## Proteome of mouse 2-cell embryos (1 to 242 of 1457)

Mouse embryos at the 2-cell stage were analysed whole after zona pellucida removal, using label-free mass spectrometry. In the mouse, major activation of the embryonic genome occurs at the 2-cell stage, while maternal proteins still make up most of the proteome.

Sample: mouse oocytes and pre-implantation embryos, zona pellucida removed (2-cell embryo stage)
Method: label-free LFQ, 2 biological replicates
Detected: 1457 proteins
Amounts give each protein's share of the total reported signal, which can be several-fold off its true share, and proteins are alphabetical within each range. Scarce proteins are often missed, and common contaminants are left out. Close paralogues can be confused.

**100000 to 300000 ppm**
Padi6 Inactive protein-arginine deiminase type-6 [Q8K3V4]

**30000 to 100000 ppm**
Ldhb L-lactate dehydrogenase B chain [P16125]
Nlrp14 NACHT, LRR and PYD domains-containing protein 14 [Q6B966]
Nlrp5 NACHT, LRR and PYD domains-containing protein 5 [Q9R1M5]
Uchl1 Ubiquitin carboxyl-terminal hydrolase isozyme L1 [Q9R0P9]

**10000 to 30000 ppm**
Actg1 Actin, cytoplasmic 2 [P63260]
Bpgm Bisphosphoglycerate mutase [P15327]
Dnmt1 DNA (cytosine-5)-methyltransferase 1 [P13864]
Hsp90aa1 Heat shock protein HSP 90-alpha [P07901]
Hsp90b1 Endoplasmin [P08113]
Hspa8 Heat shock cognate 71 kDa protein [P63017]
Khdc3 KH domain-containing protein 3 [Q9CWU5]
Nlrp4f NACHT, LRR and PYD domains-containing protein 4F [Q66X05]
Ooep Oocyte-expressed protein homolog [Q9CWE6]
Pkm Pyruvate kinase PKM [P52480]
Prdx1 Peroxiredoxin-1 [P35700]
Rps27a/Ubb/Ubc Ubiquitin-ribosomal protein eS31 fusion protein [P62983]
Tle6 Transducin-like enhancer protein 6 [Q9WVB3]
Tuba1c Tubulin alpha-1C chain [P68373]
Uhrf1 E3 ubiquitin-protein ligase UHRF1 [Q8VDF2]
Ywhaz 14-3-3 protein zeta/delta [P63101]

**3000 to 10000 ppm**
Akr1b1 Aldo-keto reductase family 1 member B1 [P45376]
Aldh2 Aldehyde dehydrogenase, mitochondrial [P47738]
Anxa7 Annexin A7 [Q07076]
Cfl1 Cofilin-1 [P18760]
Ckb Creatine kinase B-type [Q04447]
Cltc Clathrin heavy chain 1 [Q68FD5]
Cryl1 Lambda-crystallin homolog [Q99KP3]
Ddb1 DNA damage-binding protein 1 [Q3U1J4]
Eef1a1 Elongation factor 1-alpha 1 [P10126]
G6pdx Glucose-6-phosphate 1-dehydrogenase X [Q00612]
Gapdh Glyceraldehyde-3-phosphate dehydrogenase [P16858]
Gdpd1 Lysophospholipase D GDPD1 [Q9CRY7]
Gyg1 Glycogenin-1 [Q9R062]
Hspa5 Endoplasmic reticulum chaperone BiP [P20029]
Hspd1 60 kDa heat shock protein, mitochondrial [P63038]
Nlrp9b NACHT, LRR and PYD domains-containing protein 9B [Q66X22]
Npm2 Nucleoplasmin-2 [Q80W85]
Nudt5 ADP-sugar pyrophosphatase [Q9JKX6]
Oas1c Inactive 2'-5' oligoadenylate synthetase 1C [Q924S2]
Pdia3 Protein disulfide-isomerase A3 [P27773]
Pebp1 Phosphatidylethanolamine-binding protein 1 [P70296]
Pecr Peroxisomal trans-2-enoyl-CoA reductase [Q99MZ7]
Pla2g4c Cytosolic phospholipase A2 gamma [Q64GA5]
Ppia Peptidyl-prolyl cis-trans isomerase A [P17742]
Prdx2 Peroxiredoxin-2 [Q61171]
Prdx4 Peroxiredoxin-4 [O08807]
Rdx Radixin [P26043]
Skp1 S-phase kinase-associated protein 1 [Q9WTX5]
Sod1 Superoxide dismutase [Cu-Zn] [P08228]
Spin1 Spindlin-1 [Q61142]
Tubb4b Tubulin beta-4B chain [P68372]
Ywhag 14-3-3 protein gamma [P61982]
Zbed3 Zinc finger BED domain-containing protein 3 [Q9D0L1]

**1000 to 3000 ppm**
Aass Alpha-aminoadipic semialdehyde synthase, mitochondrial [Q99K67]
Acat1 Acetyl-CoA acetyltransferase, mitochondrial [Q8QZT1]
Akr1a1 Aldo-keto reductase family 1 member A1 [Q9JII6]
Aldh7a1 Alpha-aminoadipic semialdehyde dehydrogenase [Q9DBF1]
Aldh9a1 4-trimethylaminobutyraldehyde dehydrogenase [Q9JLJ2]
Aldoa Fructose-bisphosphate aldolase A [P05064]
Anxa6 Annexin A6 [P14824]
Arhgdia Rho GDP-dissociation inhibitor 1 [Q99PT1]
Atp5f1a ATP synthase F(1) complex subunit alpha, mitochondrial [Q03265]
Atp5f1b ATP synthase F(1) complex catalytic subunit beta, mitochondrial [P56480]
Bcl2l10 Bcl-2-like protein 10 [Q9Z0F3]
Calr Calreticulin [P14211]
Cand1 Cullin-associated NEDD8-dissociated protein 1 [Q6ZQ38]
Ccdc157 Coiled-coil domain-containing protein 157 [Q5SPX1]
Cfl2 Cofilin-2 [P45591]
Cul1 Cullin-1 [Q9WTX6]
Ecpas Proteasome adapter and scaffold protein ECM29 [Q6PDI5]
Eef2 Elongation factor 2 [P58252]
Eif4a1 Eukaryotic initiation factor 4A-I [P60843]
Eno1 Alpha-enolase [P17182]
Gdi2 Rab GDP dissociation inhibitor beta [Q61598]
Ggct Gamma-glutamylcyclotransferase [Q9D7X8]
Gsta4 Glutathione S-transferase A4 [P24472]
Gstm5 Glutathione S-transferase Mu 5 [P48774]
Hsp90ab1 Heat shock protein HSP 90-beta [P11499]
Hspa4 Heat shock 70 kDa protein 4 [Q61316]
Hspe1 10 kDa heat shock protein, mitochondrial [Q64433]
Hsph1 Heat shock protein 105 kDa [Q61699]
Lcp1 Plastin-2 [Q61233]
Ldhc L-lactate dehydrogenase C chain [P00342]
Marchf5 E3 ubiquitin-protein ligase MARCHF5 [Q3KNM2]
Mdh2 Malate dehydrogenase, mitochondrial [P08249]
Mtmr14 Phosphatidylinositol-3,5-bisphosphate 3-phosphatase MTMR14 [Q8VEL2]
Mvp Major vault protein [Q9EQK5]
Myh9 Myosin-9 [Q8VDD5]
Nipsnap2 Protein NipSnap homolog 2 [O55126]
Nlrp4a NACHT, LRR and PYD domains-containing protein 4A [Q8BU40]
Nlrp4b NACHT, LRR and PYD domains-containing protein 4B [Q8C6J9]
Nsf Vesicle-fusing ATPase [P46460]
Oas1d Inactive 2'-5'-oligoadenylate synthase 1D [Q8VI95]
P4hb Protein disulfide-isomerase [P09103]
Paox Peroxisomal N(1)-acetyl-spermine/spermidine oxidase [Q8C0L6]
Pdcd6ip Programmed cell death 6-interacting protein [Q9WU78]
Pfn1 Profilin-1 [P62962]
Plaa Phospholipase A-2-activating protein [P27612]
Prdx5 Peroxiredoxin-5, mitochondrial [P99029]
Rab11b/Rab11a Ras-related protein Rab-11B [P46638]
Rab14 Ras-related protein Rab-14 [Q91V41]
Rab1a Ras-related protein Rab-1A [P62821]
Rab2a Ras-related protein Rab-2A [P53994]
Rab6a/Rab6b Ras-related protein Rab-6A [P35279]
Rab7a Ras-related protein Rab-7a [P51150]
Ran GTP-binding nuclear protein Ran [P62827]
Slc25a5 ADP/ATP translocase 2 [P51881]
St13 Hsc70-interacting protein [Q99L47]
Stip1 Stress-induced-phosphoprotein 1 [Q60864]
Tubb2a Tubulin beta-2A chain [Q7TMM9]
Uba1 Ubiquitin-like modifier-activating enzyme 1 [Q02053]
Ube2d3 Ubiquitin-conjugating enzyme E2 D3 [P61079]
Vcp Transitional endoplasmic reticulum ATPase [Q01853]
Vdac3 Non-selective voltage-gated ion channel VDAC3 [Q60931]
Ywhae 14-3-3 protein epsilon [P62259]
Ywhaq 14-3-3 protein theta [P68254]

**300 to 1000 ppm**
Acox3 Peroxisomal acyl-coenzyme A oxidase 3 [Q9EPL9]
Acta1/Actc1/Actg2/… Actin, alpha skeletal muscle [P68134]
Actn4 Alpha-actinin-4 [P57780]
Adss2 Adenylosuccinate synthetase isozyme 2 [P46664]
Ahsa1 Activator of 90 kDa heat shock protein ATPase homolog 1 [Q8BK64]
Ak4 Adenylate kinase 4, mitochondrial [Q9WUR9]
Akr7a2 Aflatoxin B1 aldehyde reductase member 2 [Q8CG76]
Ap1b1 AP-1 complex subunit beta-1 [O35643]
Apeh Acylamino-acid-releasing enzyme [Q8R146]
Arf1/Arf3/Arf2 ADP-ribosylation factor 1 [P84078]
Arg2 Arginase-2, mitochondrial [O08691]
Arl8b ADP-ribosylation factor-like protein 8B [Q9CQW2]
Arpc4 Actin-related protein 2/3 complex subunit 4 [P59999]
Astl Astacin-like metalloendopeptidase [Q6HA09]
Atp6v1a V-type proton ATPase catalytic subunit A [P50516]
Bub1b Mitotic checkpoint serine/threonine-protein kinase BUB1 beta [Q9Z1S0]
Calm3/Calm2/Calm1/… Calmodulin-3 [P0DP28]
Canx Calnexin [P35564]
Cct2 T-complex protein 1 subunit beta [P80314]
Cct3 T-complex protein 1 subunit gamma [P80318]
Cct4 T-complex protein 1 subunit delta [P80315]
Cct5 T-complex protein 1 subunit epsilon [P80316]
Cct6a T-complex protein 1 subunit zeta [P80317]
Cct7 T-complex protein 1 subunit eta [P80313]
Cct8 T-complex protein 1 subunit theta [P42932]
Cisd1 CDGSH iron-sulfur domain-containing protein 1 [Q91WS0]
Copa Coatomer subunit alpha [Q8CIE6]
Copb1 Coatomer subunit beta [Q9JIF7]
Copb2 Coatomer subunit beta' [O55029]
Cops4 COP9 signalosome complex subunit 4 [O88544]
Cops7a COP9 signalosome complex subunit 7a [Q9CZ04]
Cox4i1 Cytochrome c oxidase subunit 4 isoform 1, mitochondrial [P19783]
Cs Citrate synthase, mitochondrial [Q9CZU6]
Cul4b Cullin-4B [A2A432]
Cycs Cytochrome c, somatic [P62897]
Dcakd Dephospho-CoA kinase domain-containing protein [Q8BHC4]
Ddx19a ATP-dependent RNA helicase DDX19A [Q61655]
Ddx3x/D1Pas1 ATP-dependent RNA helicase DDX3X [Q62167]
Dld Dihydrolipoyl dehydrogenase, mitochondrial [O08749]
Dnaja2 DnaJ homolog subfamily A member 2 [Q9QYJ0]
Dnm1l Dynamin-1-like protein [Q8K1M6]
Dppa5a Developmental pluripotency-associated protein 5A [Q9CQS7]
Dstn Destrin [Q9R0P5]
Dync1h1 Cytoplasmic dynein 1 heavy chain 1 [Q9JHU4]
Dynll2 Dynein light chain 2, cytoplasmic [Q9D0M5]
Eea1 Early endosome antigen 1 [Q8BL66]
Eef1g Elongation factor 1-gamma [Q9D8N0]
Eif5a Eukaryotic translation initiation factor 5A-1 [P63242]
Elob Elongin-B [P62869]
Eloc Elongin-C [P83940]
Ezhip EZH inhibitory protein [B1B0V2]
Fabp5 Fatty acid-binding protein 5 [Q05816]
Fbxw15 F-box/WD repeat-containing protein 15 [L7N1X6]
Flnb Filamin-B [Q80X90]
Gda Guanine deaminase [Q9R111]
Glrx Glutaredoxin-1 [Q9QUH0]
Gmds GDP-mannose 4,6 dehydratase [Q8K0C9]
Gnpda2 Glucosamine-6-phosphate deaminase 2 [Q9CRC9]
Gpi Glucose-6-phosphate isomerase [P06745]
Gstp1/Gstp2 Glutathione S-transferase P 1 [P19157]
H4c1 Histone H4 [P62806]
Hist1h2af/H2ac12/H2ac15/… Histone H2A type 1-F [Q8CGP5]
Hist1h2bp/H2bc12/H2bc3/… Histone H2B type 1-P [Q8CGP2]
Hspa9 Stress-70 protein, mitochondrial [P38647]
Hyou1 Hypoxia up-regulated protein 1 [Q9JKR6]
Idh3a Isocitrate dehydrogenase [NAD] subunit alpha, mitochondrial [Q9D6R2]
Immt MICOS complex subunit Mic60 [Q8CAQ8]
Ipo5 Importin-5 [Q8BKC5]
Kbtbd8 Kelch repeat and BTB domain-containing protein 8 [Q3UQV5]
Kpna2 Importin subunit alpha-1 [P52293]
Kpnb1 Importin subunit beta-1 [P70168]
Lonp1 Lon protease homolog, mitochondrial [Q8CGK3]
Mdh1 Malate dehydrogenase, cytoplasmic [P14152]
Mecr Enoyl-[acyl-carrier-protein] reductase, mitochondrial [Q9DCS3]
Mgst3 Glutathione S-transferase 3, mitochondrial [Q9CPU4]
Miox Inositol oxygenase [Q9QXN5]
Myh11 Myosin-11 [O08638]
Myl6 Myosin light polypeptide 6 [Q60605]
Nap1l4 Nucleosome assembly protein 1-like 4 [Q78ZA7]
Nlrp9a NACHT, LRR and PYD domains-containing protein 9A [Q66X03]
Nudc Nuclear migration protein nudC [O35685]
Ogdh 2-oxoglutarate dehydrogenase complex component E1 [Q60597]
Otub1 Ubiquitin thioesterase OTUB1 [Q7TQI3]
Park7 Parkinson disease protein 7 homolog [Q99LX0]
Pcna Proliferating cell nuclear antigen [P17918]
Pdcd5 Programmed cell death protein 5 [P56812]
Pdia4 Protein disulfide-isomerase A4 [P08003]
Pdia6 Protein disulfide-isomerase A6 [Q922R8]
Pgk1 Phosphoglycerate kinase 1 [P09411]
Pgs1 CDP-diacylglycerol--glycerol-3-phosphate 3-phosphatidyltransferase, mitochondrial [Q8BHF7]
Phb1 Prohibitin 1 [P67778]
Phb2 Prohibitin-2 [O35129]
Pls1 Plastin-1 [Q3V0K9]
Ppib Peptidyl-prolyl cis-trans isomerase B [P24369]
Psmd5 26S proteasome non-ATPase regulatory subunit 5 [Q8BJY1]
Psmd9 26S proteasome non-ATPase regulatory subunit 9 [Q9CR00]
Rab21 Ras-related protein Rab-21 [P35282]
Rab3d Ras-related protein Rab-3D [P35276]
Rhpn2 Rhophilin-2 [Q8BWR8]
Rnf114 E3 ubiquitin-protein ligase RNF114 [Q9ET26]
Rufy1 RUN and FYVE domain-containing protein 1 [Q8BIJ7]
Slc25a3 Solute carrier family 25 member 3 [Q8VEM8]
Sugt1 Protein SGT1 homolog [Q9CX34]
Tbc1d15 TBC1 domain family member 15 [Q9CXF4]
Tcp1 T-complex protein 1 subunit alpha [P11983]
Thop1 Thimet oligopeptidase [Q8C1A5]
Tkt Transketolase [P40142]
Tmem14c Transmembrane protein 14C [Q9CQN6]
Tomm34 Mitochondrial import receptor subunit TOM34 [Q9CYG7]
Tpi1 Triosephosphate isomerase [P17751]
Tpt1 Translationally-controlled tumor protein [P63028]
Tuba3a Tubulin alpha-3 chain [P05214]
Tuba4a Tubulin alpha-4A chain [P68368]
Tubb5 Tubulin beta-5 chain [P99024]
Tubb6 Tubulin beta-6 chain [Q922F4]
Uba6 Ubiquitin-like modifier-activating enzyme 6 [Q8C7R4]
Ube2k Ubiquitin-conjugating enzyme E2 K [P61087]
Ube2m NEDD8-conjugating enzyme Ubc12 [P61082]
Uchl3/Uchl4 Ubiquitin carboxyl-terminal hydrolase isozyme L3 [Q9JKB1]
Usp9x Ubiquitin carboxyl-terminal hydrolase 9X [P70398]
Vamp7 Vesicle-associated membrane protein 7 [P70280]
Vapa Vesicle-associated membrane protein-associated protein A [Q9WV55]
Wdr1 WD repeat-containing protein 1 [O88342]
Ywhab 14-3-3 protein beta/alpha [Q9CQV8]
Ywhah 14-3-3 protein eta [P68510]

Maternal-effect proteins still dominate, with Padi6, Nlrp14, Nlrp5, Tle6, Khdc3 and Ooep near the top. Zbed3, another subcortical maternal complex-associated protein, and the chromatin reader Spin1 are also among the abundant proteins.